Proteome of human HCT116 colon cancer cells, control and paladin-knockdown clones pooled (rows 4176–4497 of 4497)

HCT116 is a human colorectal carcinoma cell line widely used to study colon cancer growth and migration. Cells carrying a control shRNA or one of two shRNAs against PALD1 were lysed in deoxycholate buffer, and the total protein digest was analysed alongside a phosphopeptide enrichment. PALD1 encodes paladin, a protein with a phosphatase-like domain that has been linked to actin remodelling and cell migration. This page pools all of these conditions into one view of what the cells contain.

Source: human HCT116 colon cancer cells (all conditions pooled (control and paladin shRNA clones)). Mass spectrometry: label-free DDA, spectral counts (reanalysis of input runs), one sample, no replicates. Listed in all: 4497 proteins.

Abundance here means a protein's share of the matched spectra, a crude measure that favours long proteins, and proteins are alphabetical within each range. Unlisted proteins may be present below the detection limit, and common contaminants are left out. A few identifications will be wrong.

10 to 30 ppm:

AAGAB
ABI2
ABL1
ACBD6
ACOT8
AKAP11
AKAP13
ALDH3A1
ANKRD54
ARHGAP35
ARHGAP4
ARHGEF11
ARID1B
ATAD2
BCAR1
BCKDHB
BDH2
BOLA1
BRD8
BUD13
C12orf43
C12orf44
C14orf159
CACUL1
CAMSAP2
CANT1
CBR4
CCDC50
CD63
CDA
CELF2
CHID1
CHMP1B
CIB1
CLIC5
CLMN
CLP1
CMC1
COMMD5
CRYL1
CSTF2T
CTU1
CWC15
CYB5R1
DCAF11
DCP1B
DCTN6
DDX58
DLGAP4
DMAP1
DNASE2
DPH1
DSCC1
DST
EARS2
EPHB2
EPN2
FAM234A
FAM83D
FAS
FASTKD5
FOXJ3
FRA10AC1
FZD6
GALNT7
GDPD1
GIT2
GMPR
GPAA1
GRIPAP1
GSTM2
GUK1
GYS2
HECTD3
HERC5
HINT3
HLTF
HOMER3
HOOK2
IFT122
IFT74
INTS5
ITGAV
ITPKA
KAT8
KHDRBS3
KIF14
KIF15
KIF18A
LAMB2
LENG8
LGALSL
LPGAT1
LRRFIP2
LYRM4
MAN2B1
MAPK12
MED14
MED18
MELTF
MET
METTL14
MFF
MMAB
MRE11
MRPL23
MRPL33
MRPS18C
MSRA
MTFMT
MTMR14
MYH11
N4BP1
NBAS
NBEAL2
NCOA2
NDC80
NDE1
NECAP1
NES
NEU1
NFAT5
NFYB
NMT2
NPW
NSMAF
NUDT16
ORMDL1
OTUD7B
PALM3
PARP2
PARVB
PASK
PBRM1
PBX2
PC
PEX11B
PFKFB3
PGGT1B
PHF2
PIK3CB
PLAU
PLEKHA5
PLPP2
POC5
POGK
POLD3
POLR3D
PPCDC
PPOX
PRKCD
PROCR
PTGFRN
PTPN12
RAB36
RAP2C
RAVER2
RHOB
RHPN2
RNASEH2A
RNF25
RPP14
RSF1
SBF1
SBNO1
SCO1
SDC4
SELS
SERINC1
SETD7
SFXN2
SHCBP1
SHOC2
SLC44A2
SLC4A2
SPATA33
SPEN
SPRYD7
SRCAP
STAM2
STAMBPL1
STARD9
STRIP1
SUPT7L
SWAP70
SYNGR2
TAPBP
TARBP2
TBC1D9B
TEX264
TGOLN2
TLE3
TLK1
TMC3
TMED4
TMEM132A
TMEM147
TNS3
TONSL
TRIM4
TRIP11
TSEN54
TSR3
UEVLD
USP33
USP4
WDCP
WDR41
YIF1A
YTHDF1
ZFAND5
ZFP36L1
ZNF143
ZNF148
ZNF217
ZNF346
ZNF696
ZNF830

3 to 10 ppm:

ACAD11
ACP2
AFTPH
AKTIP
ATG14
ATP2B4
BCL9L
BLOC1S1
BOD1L1
C2orf69
C5orf45
CCDC93
CDR2L
CFAP36
CHD8
CLASP2
CLIP2
COL6A1
CUX1
DHX34
DNAJC16
DNLZ
DOCK6
ELP6
EMC3
ENPP1
FAM118A
FAM45A
FBLN1
FNDC3B
FSAF1
GCDH
GLB1L2
GPRIN1
GRN
GTSE1
GUF1
HAUS4
HAUS5
HERC1
HMMR
LMO7
LRRC58
MAN1A2
MAOA
MAPK9
MCC
MED22
MLF1
MMADHC
MTERFD1
MTMR1
NAXD
NBR1
NCOR2
NEDD4
NEIL2
NFIA
NFKBIB
NHERF2
NISCH
NKTR
NRF1
OSBPL9
PALM2AKAP2
PANK3
PCCB
PDE4DIP
PET112
PEX3
PLGRKT
POLR1F
POP7
PRKAR1B
RABEP2
RBM45
RHBDD1
RNF213
SAC3D1
SCRIB
SEC14L2
SENP6
SETX
SEZ6L2
SGTB
SLC35A2
SMC5
SMDT1
SPAST
STAG1
TAB2
TMEM97
TOP3B
TRAPPC5
TRIP4
TRPC4AP
TUBGCP4
UBE2R2
UFC1
USE1
ZBTB10
ZBTB21
ZC3H7A
ZMYND11